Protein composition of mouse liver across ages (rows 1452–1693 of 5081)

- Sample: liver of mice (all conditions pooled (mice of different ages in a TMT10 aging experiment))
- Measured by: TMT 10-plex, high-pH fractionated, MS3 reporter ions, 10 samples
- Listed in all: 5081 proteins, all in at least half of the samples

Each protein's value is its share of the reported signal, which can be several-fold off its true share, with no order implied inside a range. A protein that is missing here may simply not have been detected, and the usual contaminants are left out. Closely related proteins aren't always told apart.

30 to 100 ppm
- Phosphatidylcholine translocator ABCB4 (Abcb4) [P21440]
- ATP-binding cassette sub-family C member 3 (Abcc3) [B2RX12]
- ATP-binding cassette sub-family C member 6 (Abcc6) [Q9R1S7]
- sn-1-specific diacylglycerol lipase ABHD11 (Abhd11) [Q8K4F5]
- Monoacylglycerol lipase ABHD6 (Abhd6) [Q8R2Y0]
- Acyl-coenzyme A amino acid N-acyltransferase 2 (Acnat2/Acnat1) [Q8BGG9]
- Cytosolic acyl coenzyme A thioester hydrolase (Acot7) [Q91V12]
- Malonate--CoA ligase ACSF3, mitochondrial (Acsf3) [Q3URE1]
- Actin, cytoplasmic 2 (Actg1) [P63260]
- Alpha-centractin (Actr1a/Actr1b) [P61164]
- All-trans-retinol dehydrogenase [NAD(+)] ADH4 (Adh4) [Q9QYY9]
- 1-acyl-sn-glycerol-3-phosphate acyltransferase gamma (Agpat3) [Q9D517]
- A-kinase anchor protein 1, mitochondrial (Akap1) [O08715]
- CD166 antigen (Alcam) [Q61490]
- THO complex subunit 4 (Alyref) [O08583]
- Rabankyrin-5 (Ankfy1) [Q810B6]
- AP-1 complex subunit gamma-1 (Ap1g1) [P22892]
- AP-2 complex subunit sigma (Ap2s1) [P62743]
- AP-3 complex subunit delta-1 (Ap3d1) [O54774]
- Beta-2-glycoprotein 1 (Apoh) [Q01339]
- Adenine phosphoribosyltransferase (Aprt) [P08030]
- ADP-ribosylation factor GTPase-activating protein 2 (Arfgap2) [Q99K28]
- Arylsulfatase B (Arsb) [P50429]
- Tether containing UBX domain for GLUT4 (Aspscr1) [Q8VBT9]
- Ubiquitin-like modifier-activating enzyme ATG7 (Atg7) [Q9D906]
- ATP synthase F(0) complex subunit f, mitochondrial (Atp5mf) [P56135]
- V-type proton ATPase subunit B, brain isoform (Atp6v1b2) [P62814]
- Beta-2-microglobulin (B2m) [P01887]
- Cholinesterase (Bche) [Q03311]
- Bcl-2-like protein 13 (Bcl2l13) [P59017]
- Biotinidase (Btd) [Q8CIF4]
- Transcription factor BTF3 (Btf3) [Q64152]
- eIF5-mimic protein 1 (Bzw2) [Q2L4X1]
- Complement component C8 beta chain (C8b) [Q8BH35]
- Calpain-1 catalytic subunit (Capn1) [O35350]
- Caspase-3 (Casp3) [P70677]
- Caspase-6 (Casp6) [O08738]
- Calpastatin (Cast) [P51125]
- Copper chaperone for superoxide dismutase (Ccs) [Q9WU84]
- Antigen-presenting glycoprotein CD1d1 (Cd1d1) [P11609]
- Cadherin-2 (Cdh2) [P15116]
- Centromere protein V (Cenpv) [Q9CXS4]
- Charged multivesicular body protein 4b (Chmp4b) [Q9D8B3]
- Cytidine monophosphate-N-acetylneuraminic acid hydroxylase (Cmah) [Q61419]
- COP9 signalosome complex subunit 2 (Cops2) [P61202]
- NADPH-dependent 3-demethoxyubiquinone 3-hydroxylase, mitochondrial (Coq7) [P97478]
- Cytochrome c oxidase subunit 6A1, mitochondrial (Cox6a1) [P43024]
- Carnitine O-acetyltransferase (Crat) [P47934]
- Cysteine-rich protein 2 (Crip2) [Q9DCT8]
- Casein kinase I isoform alpha (Csnk1a1) [Q8BK63]
- Lysosomal protective protein (Ctsa) [P16675]
- Cullin-1 (Cul1) [Q9WTX6]
- Cullin-4A (Cul4a) [Q3TCH7]
- Cullin-5 (Cul5) [Q9D5V5]
- Cytoplasmic FMR1-interacting protein 1 (Cyfip1) [Q7TMB8]
- Cytochrome P450 2J6 (Cyp2j6/Cyp2j5) [O54750]
- DDB1- and CUL4-associated factor 8 (Dcaf8) [Q8N7N5]
- Dynactin subunit 1 (Dctn1) [O08788]
- Nucleolar RNA helicase 2 (Ddx21) [Q9JIK5]
- ATP-dependent RNA helicase DDX3X (Ddx3x) [Q62167]
- Probable ATP-dependent RNA helicase DDX46 (Ddx46) [Q569Z5]
- Probable ATP-dependent RNA helicase DDX6 (Ddx6) [P54823]
- DEP domain-containing mTOR-interacting protein (Deptor) [Q570Y9]
- Delta(24)-sterol reductase (Dhcr24) [Q8VCH6]
- Dehydrogenase/reductase SDR family member 7 (Dhrs7) [Q9CXR1]
- 2-oxoadipate dehydrogenase complex component E1 (Dhtkd1) [A2ATU0]
- H/ACA ribonucleoprotein complex subunit DKC1 (Dkc1) [Q9ESX5]
- Disks large homolog 1 (Dlg1) [Q811D0]
- DnaJ homolog subfamily A member 3, mitochondrial (Dnaja3) [Q99M87]
- DnaJ homolog subfamily C member 11 (Dnajc11) [Q5U458]
- Dipeptidyl peptidase 2 (Dpp7) [Q9ET22]
- Developmentally-regulated GTP-binding protein 1 (Drg1) [P32233]
- Endothelin-converting enzyme 1 (Ece1) [Q4PZA2]
- Endothelial differentiation-related factor 1 (Edf1) [Q9JMG1]
- Translation initiation factor eIF2B subunit beta (Eif2b2) [Q99LD9]
- Echinoderm microtubule-associated protein-like 2 (Eml2) [Q7TNG5]
- Beta-enolase (Eno3) [P21550]
- Epsin-1 (Epn1) [Q80VP1]
- Epidermal growth factor receptor substrate 15 (Eps15) [P42567]
- Epidermal growth factor receptor substrate 15-like 1 (Eps15l1) [Q60902]
- Epidermal growth factor receptor kinase substrate 8-like protein 2 (Eps8l2) [Q99K30]
- Extended synaptotagmin-1 (Esyt1) [Q3U7R1]
- FAD synthase (Flad1) [Q8R123]
- Protein flightless-1 homolog (Flii) [Q9JJ28]
- Far upstream element-binding protein 1 (Fubp1) [Q91WJ8]
- Frataxin, mitochondrial (Fxn) [O35943]
- Ras GTPase-activating protein-binding protein 2 (G3bp2) [P97379]
- Lysosomal acid glucosylceramidase (Gba1) [P17439]
- GTP cyclohydrolase 1 feedback regulatory protein (Gchfr) [P99025]
- FAD-linked sulfhydryl oxidase ALR (Gfer) [P56213]
- GDP-L-fucose synthase (Gfus) [P23591]
- Gap junction beta-1 protein (Gjb1) [P28230]
- Glutaredoxin-1 (Glrx) [Q9QUH0]
- Mannose-1-phosphate guanylyltransferase regulatory subunit alpha (Gmppa) [Q922H4]
- Glucosamine-6-phosphate deaminase 1 (Gnpda1) [O88958]
- Golgin subfamily A member 4 (Golga4) [Q91VW5]
- Histone H1.2 (H1-2/H1-3) [P15864]
- Histone H1.3 (H1-3) [P43277]
- Haloacid dehalogenase-like hydrolase domain-containing protein 2 (Hdhd2) [Q3UGR5]
- Hepatocyte growth factor-regulated tyrosine kinase substrate (Hgs) [Q99LI8]
- 4-hydroxy-2-oxoglutarate aldolase, mitochondrial (Hoga1) [Q9DCU9]
- Basement membrane-specific heparan sulfate proteoglycan core protein (Hspg2) [Q05793]
- Protein HTATIP2 (Htatip2) [Q9Z2G9]
- E3 ubiquitin-protein ligase HUWE1 (Huwe1) [Q7TMY8]
- Huntingtin-interacting protein K (Hypk) [Q9CR41]
- Interleukin enhancer-binding factor 2 (Ilf2) [Q9CXY6]
- Interleukin enhancer-binding factor 3 (Ilf3) [Q9Z1X4]
- Inositol polyphosphate 1-phosphatase (Inpp1) [P49442]
- Integrin alpha-1 (Itga1) [Q3V3R4]
- Junction plakoglobin (Jup) [Q02257]
- Keratin, type I cytoskeletal 19 (Krt19) [P19001]
- Trans-L-3-hydroxyproline dehydratase (L3hypdh) [Q9CXA2]
- Lysosome-associated membrane glycoprotein 2 (Lamp2) [P17047]
- L-lactate dehydrogenase B chain (Ldhb/Ldha) [P16125]
- Lysophospholipid acyltransferase 5 (Lpcat3) [Q91V01]
- Tyrosine-protein kinase Lyn (Lyn) [P25911]
- Protein mago nashi homolog (Magoh) [P61327]
- Mannosyl-oligosaccharide 1,2-alpha-mannosidase IA (Man1a1) [P45700]
- Beta-mannosidase (Manba) [Q8K2I4]
- Mitogen-activated protein kinase 1 (Mapk1) [P63085]
- Matrin-3 (Matr3) [Q8K310]
- Mannose-binding protein C (Mbl2) [P41317]
- Methylmalonyl-CoA epimerase, mitochondrial (Mcee) [Q9D1I5]
- Multiple coagulation factor deficiency protein 2 homolog (Mcfd2) [Q8K5B2]
- Corrinoid adenosyltransferase MMAB (Mmab) [Q9D273]
- 55 kDa erythrocyte membrane protein (Mpp1) [P70290]
- Mitochondrial inner membrane protein Mpv17 (Mpv17) [P19258]
- Large ribosomal subunit protein mL37 (Mrpl37) [Q921S7]
- ATP synthase F(0) complex subunit a (Mtatp6) [P00848]
- Metaxin-1 (Mtx1) [P47802]
- Myb-binding protein 1A (Mybbp1a) [Q7TPV4]
- MYG1 exonuclease (Myg1) [Q9JK81]
- N-alpha-acetyltransferase 15, NatA auxiliary subunit (Naa15) [Q80UM3]
- Nucleosome assembly protein 1-like 1 (Nap1l1) [P28656]
- Alpha-soluble NSF attachment protein (Napa) [Q9DB05]
- NADH dehydrogenase [ubiquinone] 1 alpha subcomplex assembly factor 2 (Ndufaf2) [Q59J78]
- NADH dehydrogenase [ubiquinone] 1 beta subcomplex subunit 6 (Ndufb6) [Q3UIU2]
- NADH dehydrogenase [ubiquinone] 1 beta subcomplex subunit 7 (Ndufb7) [Q9CR61]
- Na(+)/H(+) exchange regulatory cofactor NHE-RF2 (Nherf2) [Q9JHL1]
- RNA cytosine C(5)-methyltransferase NSUN2 (Nsun2) [Q1HFZ0]
- Acyl-coenzyme A diphosphatase NUDT19 (Nudt19) [P11930]
- Opioid growth factor receptor (Ogfr) [Q99PG2]
- Platelet-activating factor acetylhydrolase IB subunit beta (Pafah1b1) [P63005]
- Platelet-activating factor acetylhydrolase 2, cytoplasmic (Pafah2) [Q8VDG7]
- PCNA-interacting partner (Parpbp) [Q6IRT3]
- 28 kDa heat- and acid-stable phosphoprotein (Pdap1) [Q3UHX2]
- Pyruvate dehydrogenase protein X component, mitochondrial (Pdhx) [Q8BKZ9]
- PDZ and LIM domain protein 5 (Pdlim5) [Q8CI51]
- Pyridoxal-dependent decarboxylase domain-containing protein 1 (Pdxdc1) [Q99K01]
- Phosphoribosylformylglycinamidine synthase (Pfas) [Q5SUR0]
- Phosphopentomutase (Pgm2) [Q7TSV4]
- Polymeric immunoglobulin receptor (Pigr) [O70570]
- Perilipin-2 (Plin2) [P43883]
- Pinin (Pnn) [O35691]
- Polymerase delta-interacting protein 2 (Poldip2) [Q91VA6]
- DNA-directed RNA polymerases I, II, and III subunit RPABC1 (Polr2e) [Q80UW8]
- Serine/threonine-protein phosphatase 6 regulatory subunit 3 (Ppp6r3) [Q922D4]
- cAMP-dependent protein kinase type I-alpha regulatory subunit (Prkar1a) [Q9DBC7]
- 26S proteasome non-ATPase regulatory subunit 8 (Psmd8) [Q9CX56]
- 26S proteasome non-ATPase regulatory subunit 9 (Psmd9) [Q9CR00]
- Proteasome activator complex subunit 3 (Psme3) [P61290]
- Transcriptional regulator protein Pur-beta (Purb) [O35295]
- Ras-related protein Rab-32 (Rab32) [Q9CZE3]
- Ras-related protein Rab-9A (Rab9a) [Q9R0M6]
- Geranylgeranyl transferase type-2 subunit alpha (Rabggta) [Q9JHK4]
- UV excision repair protein RAD23 homolog A (Rad23a) [P54726]
- Ran-specific GTPase-activating protein (Ranbp1) [P34022]
- E3 SUMO-protein ligase RanBP2 (Ranbp2) [Q9ERU9]
- Ran GTPase-activating protein 1 (Rangap1) [P46061]
- Ras-related protein Rap-1A (Rap1a) [P62835]
- Ribokinase (Rbks) [Q8R1Q9]
- RNA-binding protein 47 (Rbm47) [Q91WT8]
- Protein RER1 (Rer1) [Q9CQU3]
- Antiviral innate immune response receptor RIG-I (Rigi) [Q6Q899]
- E3 ubiquitin-protein ligase RNF213 (Rnf213) [E9Q555]
- RuvB-like 1 (Ruvbl1) [P60122]
- Protein S100-A9 (S100a9) [P31725]
- Scaffold attachment factor B1 (Safb/Safb2) [D3YXK2]
- Small COPII coat GTPase SAR1A (Sar1a) [P36536]
- Protein transport protein Sec61 subunit beta (Sec61b) [Q9CQS8]
- Translocation protein SEC62 (Sec62) [Q8BU14]
- Septin-11 (Septin11) [Q8C1B7]
- Septin-6 (Septin6/Septin8/Septin11) [Q9R1T4]
- Septin-9 (Septin9) [Q80UG5]
- Leukocyte elastase inhibitor A (Serpinb1a) [Q9D154]
- Sideroflexin-2 (Sfxn2) [Q925N2]
- Shootin-1 (Shtn1) [Q8K2Q9]
- Hepatic sodium/bile acid cotransporter (Slc10a1) [O08705]
- Solute carrier family 25 member 45 (Slc25a45) [Q8CFJ7]
- Sodium-coupled neutral amino acid transporter 3 (Slc38a3) [Q9DCP2]
- Band 3 anion transport protein (Slc4a1) [P04919]
- Structural maintenance of chromosomes protein 1A (Smc1a) [Q9CU62]
- Structural maintenance of chromosomes protein 3 (Smc3) [Q9CW03]
- U1 small nuclear ribonucleoprotein C (Snrpc) [Q62241]
- Sterol O-acyltransferase 2 (Soat2) [O88908]
- Sorbin and SH3 domain-containing protein 2 (Sorbs2) [Q3UTJ2]
- Signal peptidase complex subunit 2 (Spcs2) [Q9CYN2]
- Spectrin beta chain, erythrocytic (Sptb) [P15508]
- Spermidine synthase (Srm) [Q64674]
- Serrate RNA effector molecule homolog (Srrt) [Q99MR6]
- Serine/arginine-rich splicing factor 2 (Srsf2) [Q62093]
- Serine/arginine-rich splicing factor 4 (Srsf4/Srsf6/Srsf5) [Q8VE97]
- Serine/arginine-rich splicing factor 5 (Srsf5) [O35326]
- Translocon-associated protein subunit delta (Ssr4) [Q62186]
- Signal transducer and activator of transcription 3 (Stat3) [P42227]
- Signal transducer and activator of transcription 5B (Stat5b/Stat5a) [P42232]
- Metalloreductase STEAP4 (Steap4) [Q923B6]
- Dolichyl-diphosphooligosaccharide--protein glycosyltransferase subunit STT3B (Stt3b) [Q3TDQ1]
- Activated RNA polymerase II transcriptional coactivator p15 (Sub1) [P11031]
- Succinyl-CoA:glutarate CoA-transferase (Sugct) [Q7TNE1]
- Synapse-associated protein 1 (Syap1) [Q9D5V6]
- Translational activator of cytochrome c oxidase 1 (Taco1) [Q8K0Z7]
- Transgelin (Tagln) [P37804]
- Thimet oligopeptidase (Thop1) [Q8C1A5]
- Mitochondrial import inner membrane translocase subunit Tim9 (Timm9) [Q9WV98]
- Tight junction protein 1 (Tjp1) [P39447]
- Transmembrane 9 superfamily member 4 (Tm9sf4) [Q8BH24]
- Transmembrane emp24 domain-containing protein 4 (Tmed4) [Q8R1V4]
- 182 kDa tankyrase-1-binding protein (Tnks1bp1) [P58871]
- Mitochondrial import receptor subunit TOM40 homolog (Tomm40) [Q9QYA2]
- DNA topoisomerase 1 (Top1) [Q04750]
- DNA topoisomerase 2-beta (Top2b) [Q64511]
- Elongation factor Ts, mitochondrial (Tsfm) [Q9CZR8]
- Splicing factor U2AF 65 kDa subunit (U2af2) [P26369]
- UDP-N-acetylhexosamine pyrophosphorylase (Uap1) [Q91YN5]
- Ubiquitin-like modifier-activating enzyme 5 (Uba5) [Q8VE47]
- Ubiquitin-conjugating enzyme E2 D3 (Ube2d3) [P61079]
- NEDD8-conjugating enzyme Ubc12 (Ube2m) [P61082]
- Ubiquitin-conjugating enzyme E2 variant 1 (Ube2v1) [Q9CZY3]
- Ubiquilin-1 (Ubqln1) [Q8R317]
- Ubiquitin carboxyl-terminal hydrolase isozyme L5 (Uchl5) [Q9WUP7]
- UDP-glucuronosyltransferase 1A9 (Ugt1a9) [Q62452]
- UDP-glucuronosyltransferase 3A1 (Ugt3a1) [Q3UP75]
- Uridine 5'-monophosphate synthase (Umps) [P13439]
- Cytochrome b-c1 complex subunit 6, mitochondrial (Uqcrh) [P99028]
- Ubiquitin carboxyl-terminal hydrolase 4 (Usp4) [P35123]
- Ubiquitin carboxyl-terminal hydrolase 7 (Usp7) [Q6A4J8]
- Vacuolar protein-sorting-associated protein 25 (Vps25) [Q9CQ80]
- Vacuolar protein sorting-associated protein 26A (Vps26a/Vps26b) [P40336]
- Y-box-binding protein 1 (Ybx1) [P62960]
- Y-box-binding protein 3 (Ybx3/Ybx1) [Q9JKB3]
- YTH domain-containing family protein 2 (Ythdf2/Ythdf3) [Q91YT7]